**Whole-cell proteome of the human Mono-Mac-6 monocytic leukemia cell line [1-249 of 5984]**

Mono-Mac-6 is a human acute monocytic leukemia cell line that carries a KMT2A rearrangement and keeps many features of mature monocytes. Whole-cell lysates of cultured cells were analysed by label-free shotgun proteomics alongside other AML lines.

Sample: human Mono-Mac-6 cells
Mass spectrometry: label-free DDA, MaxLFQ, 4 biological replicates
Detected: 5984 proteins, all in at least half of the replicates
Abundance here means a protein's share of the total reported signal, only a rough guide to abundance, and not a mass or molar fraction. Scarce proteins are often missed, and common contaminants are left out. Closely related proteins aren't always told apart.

| Rank | Gene | Accession | Description | Share (%) |
| --- | --- | --- | --- | --- |
| 1 | ACTG1 | P63261 | Actin, cytoplasmic 2 | 1.5 |
| 2 | P4HB | P07237 | Protein disulfide-isomerase | 1.4 |
| 3 | EEF1A1/EEF1A1P5 | P68104 | Elongation factor 1-alpha 1 | 1 |
| 4 | HSP90AB1 | P08238 | Heat shock protein HSP 90-beta | 0.99 |
| 5 | PKM | P14618 | Pyruvate kinase PKM | 0.98 |
| 6 | ENO1 | P06733 | Alpha-enolase | 0.97 |
| 7 | H2BC4/H2BC12/H2BC12L/… | P62807 | Histone H2B type 1-C/E/F/G/I | 0.76 |
| 8 | TUBB | P07437 | Tubulin beta chain | 0.75 |
| 9 | HSPA8 | P11142 | Heat shock cognate 71 kDa protein | 0.75 |
| 10 | TUBA1B | P68363 | Tubulin alpha-1B chain | 0.75 |
| 11 | CALR | P27797 | Calreticulin | 0.74 |
| 12 | GAPDH | P04406 | Glyceraldehyde-3-phosphate dehydrogenase | 0.68 |
| 13 | VIM | P08670 | Vimentin | 0.68 |
| 14 | H2AC18/H2AC20 | Q6FI13 | Histone H2A type 2-A | 0.63 |
| 15 | EEF2 | P13639 | Elongation factor 2 | 0.62 |
| 16 | ALDOA | P04075 | Fructose-bisphosphate aldolase A | 0.59 |
| 17 | HSPA5 | P11021 | Endoplasmic reticulum chaperone BiP | 0.53 |
| 18 | HSPD1 | P10809 | 60 kDa heat shock protein, mitochondrial | 0.51 |
| 19 | HNRNPA2B1 | P22626 | Heterogeneous nuclear ribonucleoproteins A2/B1 | 0.51 |
| 20 | FLNA | P21333 | Filamin-A | 0.5 |
| 21 | S100A9 | P06702 | Protein S100-A9 | 0.5 |
| 22 | FASN | P49327 | Fatty acid synthase | 0.5 |
| 23 | NCL | P19338 | Nucleolin | 0.48 |
| 24 | PPIA | P62937 | Peptidyl-prolyl cis-trans isomerase A | 0.47 |
| 25 | MSN | P26038 | Moesin | 0.47 |
| 26 | AHNAK | Q09666 | Neuroblast differentiation-associated protein AHNAK | 0.45 |
| 27 | TMSB4X | P62328 | Thymosin beta-4 | 0.44 |
| 28 | CAT | P04040 | Catalase | 0.42 |
| 29 | CLTC | Q00610 | Clathrin heavy chain 1 | 0.4 |
| 30 | PGK1 | P00558 | Phosphoglycerate kinase 1 | 0.4 |
| 31 | CFL1 | P23528 | Cofilin-1 | 0.39 |
| 32 | PRDX1 | Q06830 | Peroxiredoxin-1 | 0.39 |
| 33 | HNRNPK | P61978 | Heterogeneous nuclear ribonucleoprotein K | 0.39 |
| 34 | H4C1 | P62805 | Histone H4 | 0.37 |
| 35 | S100A8 | P05109 | Protein S100-A8 | 0.37 |
| 36 | ACTN4 | O43707 | Alpha-actinin-4 | 0.37 |
| 37 | HSP90AA1 | P07900 | Heat shock protein HSP 90-alpha | 0.36 |
| 38 | PRKDC | P78527 | DNA-dependent protein kinase catalytic subunit | 0.36 |
| 39 | MYH9 | P35579 | Myosin-9 | 0.35 |
| 40 | HNRNPU | Q00839 | Heterogeneous nuclear ribonucleoprotein U | 0.33 |
| 41 | LCP1 | P13796 | Plastin-2 | 0.33 |
| 42 | PDIA3 | P30101 | Protein disulfide-isomerase A3 | 0.32 |
| 43 | TKT | P29401 | Transketolase | 0.32 |
| 44 | LDHA | P00338 | L-lactate dehydrogenase A chain | 0.31 |
| 45 | NPM1 | P06748 | Nucleophosmin | 0.3 |
| 46 | H1-2 | P16403 | Histone H1.2 | 0.29 |
| 47 | TLN1 | Q9Y490 | Talin-1 | 0.29 |
| 48 | ANXA2/ANXA2P2 | P07355 | Annexin A2 | 0.28 |
| 49 | CTSG | P08311 | Cathepsin G | 0.28 |
| 50 | HSPA9 | P38646 | Stress-70 protein, mitochondrial | 0.26 |
| 51 | NME2 | P22392 | Nucleoside diphosphate kinase B | 0.26 |
| 52 | ATP5F1B | P06576 | ATP synthase F(1) complex subunit beta, mitochondrial | 0.25 |
| 53 | LDHB | P07195 | L-lactate dehydrogenase B chain | 0.24 |
| 54 | GANAB | Q14697 | Neutral alpha-glucosidase AB | 0.24 |
| 55 | HSP90B1 | P14625 | Endoplasmin | 0.24 |
| 56 | HNRNPM | P52272 | Heterogeneous nuclear ribonucleoprotein M | 0.24 |
| 57 | TPI1 | P60174 | Triosephosphate isomerase | 0.24 |
| 58 | CANX | P27824 | Calnexin | 0.24 |
| 59 | TPM3 | P06753 | Tropomyosin alpha-3 chain | 0.23 |
| 60 | ITGB2 | P05107 | Integrin beta-2 | 0.23 |
| 61 | EEF1G | P26641 | Elongation factor 1-gamma | 0.23 |
| 62 | MDH2 | P40926 | Malate dehydrogenase, mitochondrial | 0.23 |
| 63 | ATP5F1A | P25705 | ATP synthase F(1) complex subunit alpha, mitochondrial | 0.22 |
| 64 | STIP1 | P31948 | Stress-induced-phosphoprotein 1 | 0.22 |
| 65 | GPI | P06744 | Glucose-6-phosphate isomerase | 0.22 |
| 66 | CAPG | P40121 | Macrophage-capping protein | 0.21 |
| 67 | LMNB1 | P20700 | Lamin-B1 | 0.21 |
| 68 | PFN1 | P07737 | Profilin-1 | 0.21 |
| 69 | UBA1 | P22314 | Ubiquitin-like modifier-activating enzyme 1 | 0.21 |
| 70 | LRPPRC | P42704 | Leucine-rich PPR motif-containing protein, mitochondrial | 0.21 |
| 71 | YWHAZ | P63104 | 14-3-3 protein zeta/delta | 0.2 |
| 72 | H3C15 | Q71DI3 | Histone H3.2 | 0.2 |
| 73 | RPN1 | P04843 | Dolichyl-diphosphooligosaccharide--protein glycosyltransferase subunit 1 | 0.19 |
| 74 | TALDO1 | P37837 | Transaldolase | 0.19 |
| 75 | VCP | P55072 | Transitional endoplasmic reticulum ATPase | 0.19 |
| 76 | PGAM1 | P18669 | Phosphoglycerate mutase 1 | 0.19 |
| 77 | PTBP1 | P26599 | Polypyrimidine tract-binding protein 1 | 0.19 |
| 78 | AK2 | P54819 | Adenylate kinase 2, mitochondrial | 0.19 |
| 79 | IQGAP1 | P46940 | Ras GTPase-activating-like protein IQGAP1 | 0.18 |
| 80 | HNRNPA1 | P09651 | Heterogeneous nuclear ribonucleoprotein A1 | 0.18 |
| 81 | H1-5 | P16401 | Histone H1.5 | 0.18 |
| 82 | PTMA | P06454 | Prothymosin alpha | 0.18 |
| 83 | HMGB1/HMGB1P1 | P09429 | High mobility group protein B1 | 0.18 |
| 84 | HNRNPC | P07910 | Heterogeneous nuclear ribonucleoproteins C1/C2 | 0.18 |
| 85 | RPS4X | P62701 | Small ribosomal subunit protein eS4, X isoform | 0.18 |
| 86 | SERBP1 | Q8NC51 | SERPINE1 mRNA-binding protein 1 | 0.18 |
| 87 | YWHAE | P62258 | 14-3-3 protein epsilon | 0.18 |
| 88 | HNRNPH1 | P31943 | Heterogeneous nuclear ribonucleoprotein H | 0.17 |
| 89 | PDIA6 | Q15084 | Protein disulfide-isomerase A6 | 0.17 |
| 90 | LYZ | P61626 | Lysozyme C | 0.17 |
| 91 | ACTN1 | P12814 | Alpha-actinin-1 | 0.17 |
| 92 | DDX5 | P17844 | Probable ATP-dependent RNA helicase DDX5 | 0.17 |
| 93 | KPNB1 | Q14974 | Importin subunit beta-1 | 0.17 |
| 94 | LGALS1 | P09382 | Galectin-1 | 0.16 |
| 95 | RPS3A | P61247 | Small ribosomal subunit protein eS1 | 0.16 |
| 96 | HNRNPA3 | P51991 | Heterogeneous nuclear ribonucleoprotein A3 | 0.16 |
| 97 | PARK7 | Q99497 | Parkinson disease protein 7 | 0.16 |
| 98 | SLC25A6 | P12236 | ADP/ATP translocase 3 | 0.16 |
| 99 | EIF4A1 | P60842 | Eukaryotic initiation factor 4A-I | 0.16 |
| 100 | CAP1 | Q01518 | Adenylyl cyclase-associated protein 1 | 0.16 |
| 101 | DYNC1H1 | Q14204 | Cytoplasmic dynein 1 heavy chain 1 | 0.16 |
| 102 | HNRNPL | P14866 | Heterogeneous nuclear ribonucleoprotein L | 0.16 |
| 103 | PABPC1 | P11940 | Polyadenylate-binding protein 1 | 0.15 |
| 104 | HADHA | P40939 | Trifunctional enzyme subunit alpha, mitochondrial | 0.15 |
| 105 | CCT8 | P50990 | T-complex protein 1 subunit theta | 0.15 |
| 106 | TAGLN2 | P37802 | Transgelin-2 | 0.15 |
| 107 | DHX9 | Q08211 | ATP-dependent RNA helicase A | 0.15 |
| 108 | CLIC1 | O00299 | Chloride intracellular channel protein 1 | 0.15 |
| 109 | PDIA4 | P13667 | Protein disulfide-isomerase A4 | 0.15 |
| 110 | SET | Q01105 | Protein SET | 0.15 |
| 111 | RPS27A | P62979 | Ubiquitin-ribosomal protein eS31 fusion protein | 0.15 |
| 112 | PRDX2 | P32119 | Peroxiredoxin-2 | 0.15 |
| 113 | SND1 | Q7KZF4 | Staphylococcal nuclease domain-containing protein 1 | 0.14 |
| 114 | ACTR3 | P61158 | Actin-related protein 3 | 0.14 |
| 115 | KHSRP | Q92945 | Far upstream element-binding protein 2 | 0.14 |
| 116 | ACLY | P53396 | ATP-citrate synthase | 0.14 |
| 117 | RBBP4 | Q09028 | Histone-binding protein RBBP4 | 0.14 |
| 118 | EIF3A | Q14152 | Eukaryotic translation initiation factor 3 subunit A | 0.14 |
| 119 | HSPB1 | P04792 | Heat shock protein beta-1 | 0.13 |
| 120 | EEF1D | P29692 | Elongation factor 1-delta | 0.13 |
| 121 | RPL3 | P39023 | Large ribosomal subunit protein uL3 | 0.13 |
| 122 | TRIM28 | Q13263 | Transcription intermediary factor 1-beta | 0.13 |
| 123 | MTHFD1 | P11586 | C-1-tetrahydrofolate synthase, cytoplasmic | 0.13 |
| 124 | PPIB | P23284 | Peptidyl-prolyl cis-trans isomerase B | 0.13 |
| 125 | STMN1 | P16949 | Stathmin | 0.13 |
| 126 | ANXA5 | P08758 | Annexin A5 | 0.13 |
| 127 | PARP1 | P09874 | Poly [ADP-ribose] polymerase 1 | 0.13 |
| 128 | RPS3 | P23396 | Small ribosomal subunit protein uS3 | 0.13 |
| 129 | PGD | P52209 | 6-phosphogluconate dehydrogenase, decarboxylating | 0.13 |
| 130 | FABP5 | Q01469 | Fatty acid-binding protein 5 | 0.13 |
| 131 | SFPQ | P23246 | Splicing factor, proline- and glutamine-rich | 0.13 |
| 132 | RNH1 | P13489 | Ribonuclease inhibitor | 0.13 |
| 133 | SYNCRIP | O60506 | Heterogeneous nuclear ribonucleoprotein Q | 0.13 |
| 134 | RPLP2 | P05387 | Large ribosomal subunit protein P2 | 0.13 |
| 135 | IDH1 | O75874 | Isocitrate dehydrogenase [NADP] cytoplasmic | 0.13 |
| 136 | CCT3 | P49368 | T-complex protein 1 subunit gamma | 0.13 |
| 137 | MDH1 | P40925 | Malate dehydrogenase, cytoplasmic | 0.13 |
| 138 | ARHGDIB | P52566 | Rho GDP-dissociation inhibitor 2 | 0.13 |
| 139 | PRKCSH | P14314 | Glucosidase 2 subunit beta | 0.13 |
| 140 | RPS5 | P46782 | Small ribosomal subunit protein uS7 | 0.13 |
| 141 | CSE1L | P55060 | Exportin-2 | 0.13 |
| 142 | ILF3 | Q12906 | Interleukin enhancer-binding factor 3 | 0.13 |
| 143 | RACK1 | P63244 | Small ribosomal subunit protein RACK1 | 0.13 |
| 144 | PPP2R1A | P30153 | Serine/threonine-protein phosphatase 2A 65 kDa regulatory subunit A alpha isoform | 0.12 |
| 145 | GSTP1 | P09211 | Glutathione S-transferase P | 0.12 |
| 146 | HNRNPD | Q14103 | Heterogeneous nuclear ribonucleoprotein D0 | 0.12 |
| 147 | ARHGDIA | P52565 | Rho GDP-dissociation inhibitor 1 | 0.12 |
| 148 | TUBB4B | P68371 | Tubulin beta-4B chain | 0.12 |
| 149 | RPS19 | P39019 | Small ribosomal subunit protein eS19 | 0.12 |
| 150 | VCL | P18206 | Vinculin | 0.12 |
| 151 | RAN | P62826 | GTP-binding nuclear protein Ran | 0.12 |
| 152 | PCBP1 | Q15365 | Poly(rC)-binding protein 1 | 0.12 |
| 153 | HSPA1A | V9GZ37 | Heat shock 70 kDa protein 1A | 0.12 |
| 154 | DDX39B | Q13838 | Spliceosome RNA helicase DDX39B | 0.12 |
| 155 | RPS2 | P15880 | Small ribosomal subunit protein uS5 | 0.12 |
| 156 | XRCC5 | P13010 | X-ray repair cross-complementing protein 5 | 0.12 |
| 157 | CALM1 | E7EMB3 | Calmodulin | 0.12 |
| 158 | S100A11 | P31949 | Protein S100-A11 | 0.12 |
| 159 | EPRS1 | P07814 | Bifunctional glutamate/proline--tRNA ligase | 0.12 |
| 160 | CCT2 | P78371 | T-complex protein 1 subunit beta | 0.12 |
| 161 | HNRNPR | O43390 | Heterogeneous nuclear ribonucleoprotein R | 0.11 |
| 162 | XRCC6 | P12956 | X-ray repair cross-complementing protein 6 | 0.11 |
| 163 | PRDX6 | P30041 | Peroxiredoxin-6 | 0.11 |
| 164 | MCM6 | Q14566 | DNA replication licensing factor MCM6 | 0.11 |
| 165 | RPL15 | P61313 | Large ribosomal subunit protein eL15 | 0.11 |
| 166 | ACTC1/ACTA1 | P68032 | Actin, alpha cardiac muscle 1 | 0.11 |
| 167 | RPL6 | Q02878 | Large ribosomal subunit protein eL6 | 0.11 |
| 168 | NONO | Q15233 | Non-POU domain-containing octamer-binding protein | 0.11 |
| 169 | MCM3 | P25205 | DNA replication licensing factor MCM3 | 0.11 |
| 170 | RPLP0/RPLP0P6 | P05388 | Large ribosomal subunit protein uL10 | 0.11 |
| 171 | RPL7A | P62424 | Large ribosomal subunit protein eL8 | 0.11 |
| 172 | YWHAG | P61981 | 14-3-3 protein gamma | 0.11 |
| 173 | IMMT | Q16891 | MICOS complex subunit MIC60 | 0.11 |
| 174 | HSPA4 | P34932 | Heat shock 70 kDa protein 4 | 0.11 |
| 175 | EEF1B2 | P24534 | Elongation factor 1-beta | 0.11 |
| 176 | TCP1 | P17987 | T-complex protein 1 subunit alpha | 0.11 |
| 177 | TUFM | P49411 | Elongation factor Tu, mitochondrial | 0.1 |
| 178 | SERPINB1 | P30740 | Leukocyte elastase inhibitor | 0.1 |
| 179 | RPL4 | P36578 | Large ribosomal subunit protein uL4 | 0.1 |
| 180 | HYOU1 | Q9Y4L1 | Hypoxia up-regulated protein 1 | 0.1 |
| 181 | PRDX3 | P30048 | Thioredoxin-dependent peroxide reductase, mitochondrial | 0.1 |
| 182 | CCT5 | P48643 | T-complex protein 1 subunit epsilon | 0.1 |
| 183 | HSPH1 | Q92598 | Heat shock protein 105 kDa | 0.1 |
| 184 | SNRNP200 | O75643 | U5 small nuclear ribonucleoprotein 200 kDa helicase | 0.1 |
| 185 | ANP32A | P39687 | Acidic leucine-rich nuclear phosphoprotein 32 family member A | 0.1 |
| 186 | SPTAN1 | Q13813 | Spectrin alpha chain, non-erythrocytic 1 | 0.1 |
| 187 | IPO5 | O00410 | Importin-5 | 0.1 |
| 188 | CCT6A | P40227 | T-complex protein 1 subunit zeta | 0.1 |
| 189 | RPL5 | P46777 | Large ribosomal subunit protein uL18 | 0.1 |
| 190 | RPSA | P08865 | Small ribosomal subunit protein uS2 | 0.099 |
| 191 | PCNA | P12004 | Proliferating cell nuclear antigen | 0.099 |
| 192 | EIF5A/EIF5AL1 | P63241 | Eukaryotic translation initiation factor 5A-1 | 0.099 |
| 193 | TXN | P10599 | Thioredoxin | 0.098 |
| 194 | EIF4G1 | Q04637 | Eukaryotic translation initiation factor 4 gamma 1 | 0.098 |
| 195 | DDX21 | Q9NR30 | Nucleolar RNA helicase 2 | 0.098 |
| 196 | RPL11 | P62913 | Large ribosomal subunit protein uL5 | 0.097 |
| 197 | LMNA | P02545 | Prelamin-A/C | 0.097 |
| 198 | HLA-A | P04439 | HLA class I histocompatibility antigen, A alpha chain | 0.097 |
| 199 | PDCD6IP | Q8WUM4 | Programmed cell death 6-interacting protein | 0.097 |
| 200 | IMPDH2 | P12268 | Inosine-5'-monophosphate dehydrogenase 2 | 0.097 |
| 201 | PLEC | Q15149 | Plectin | 0.096 |
| 202 | CCT4 | P50991 | T-complex protein 1 subunit delta | 0.096 |
| 203 | YWHAB | P31946 | 14-3-3 protein beta/alpha | 0.096 |
| 204 | INS/INS-IGF2 | P01308 | Insulin | 0.096 |
| 205 | RPL12 | P30050 | Large ribosomal subunit protein uL11 | 0.095 |
| 206 | TXNDC5 | Q8NBS9 | Thioredoxin domain-containing protein 5 | 0.095 |
| 207 | MATR3 | A8MXP9 | Matrin-3 | 0.095 |
| 208 | ATP1A1 | P05023 | Sodium/potassium-transporting ATPase subunit alpha-1 | 0.095 |
| 209 | PSMD2 | Q13200 | 26S proteasome non-ATPase regulatory subunit 2 | 0.094 |
| 210 | RPS12 | P25398 | Small ribosomal subunit protein eS12 | 0.093 |
| 211 | RPL10A | P62906 | Large ribosomal subunit protein uL1 | 0.093 |
| 212 | YBX1 | P67809 | Y-box-binding protein 1 | 0.092 |
| 213 | CES1 | P23141 | Liver carboxylesterase 1 | 0.092 |
| 214 | TPP2 | P29144 | Tripeptidyl-peptidase 2 | 0.092 |
| 215 | TOP2B | Q02880 | DNA topoisomerase 2-beta | 0.092 |
| 216 | PSME1 | Q06323 | Proteasome activator complex subunit 1 | 0.091 |
| 217 | BASP1 | P80723 | Brain acid soluble protein 1 | 0.09 |
| 218 | FLNB | O75369 | Filamin-B | 0.09 |
| 219 | ANXA6 | E5RK69 | Annexin | 0.09 |
| 220 | RPL7 | P18124 | Large ribosomal subunit protein uL30 | 0.089 |
| 221 | GCN1 | Q92616 | Stalled ribosome sensor GCN1 | 0.089 |
| 222 | COPA | P53621 | Coatomer subunit alpha | 0.087 |
| 223 | CAPZB | P47756 | F-actin-capping protein subunit beta | 0.087 |
| 224 | ARPC1B | O15143 | Actin-related protein 2/3 complex subunit 1B | 0.087 |
| 225 | RCC2 | Q9P258 | Protein RCC2 | 0.086 |
| 226 | NASP | P49321 | Nuclear autoantigenic sperm protein | 0.086 |
| 227 | SPTBN1 | Q01082 | Spectrin beta chain, non-erythrocytic 1 | 0.086 |
| 228 | RPS18 | P62269 | Small ribosomal subunit protein uS13 | 0.085 |
| 229 | RPL8 | P62917 | Large ribosomal subunit protein uL2 | 0.085 |
| 230 | YARS1 | P54577 | Tyrosine--tRNA ligase, cytoplasmic | 0.084 |
| 231 | ELANE | P08246 | Neutrophil elastase | 0.084 |
| 232 | TPR | P12270 | Nucleoprotein TPR | 0.084 |
| 233 | CCT7 | Q99832 | T-complex protein 1 subunit eta | 0.084 |
| 234 | LRRC59 | Q96AG4 | Leucine-rich repeat-containing protein 59 | 0.083 |
| 235 | VARS1 | P26640 | Valine--tRNA ligase | 0.083 |
| 236 | RPN2 | P04844 | Dolichyl-diphosphooligosaccharide--protein glycosyltransferase subunit 2 | 0.082 |
| 237 | MCM4 | P33991 | DNA replication licensing factor MCM4 | 0.081 |
| 238 | MCM7 | P33993 | DNA replication licensing factor MCM7 | 0.081 |
| 239 | MYO1G | B0I1T2 | Unconventional myosin-Ig | 0.081 |
| 240 | RPS9 | P46781 | Small ribosomal subunit protein uS4 | 0.081 |
| 241 | RHOA | P61586 | Transforming protein RhoA | 0.08 |
| 242 | WDR1 | O75083 | WD repeat-containing protein 1 | 0.08 |
| 243 | PRPF8 | Q6P2Q9 | Pre-mRNA-processing-splicing factor 8 | 0.079 |
| 244 | PAICS | P22234 | Bifunctional phosphoribosylaminoimidazole carboxylase/phosphoribosylaminoimidazole succinocarboxamide synthetase | 0.079 |
| 245 | RPS13 | P62277 | Small ribosomal subunit protein uS15 | 0.079 |
| 246 | RPL17 | P18621 | Large ribosomal subunit protein uL22 | 0.078 |
| 247 | RBMX | P38159 | RNA-binding motif protein, X chromosome | 0.077 |
| 248 | ARPC2 | O15144 | Actin-related protein 2/3 complex subunit 2 | 0.076 |
| 249 | HADHB | P55084 | Trifunctional enzyme subunit beta, mitochondrial | 0.076 |

The myeloid proteins S100-A8 and S100-A9 and the granule protease cathepsin G are among the abundant proteins, consistent with a myelomonocytic identity. Protein disulfide-isomerase and calreticulin also rank near the top, pointing to a large endoplasmic reticulum.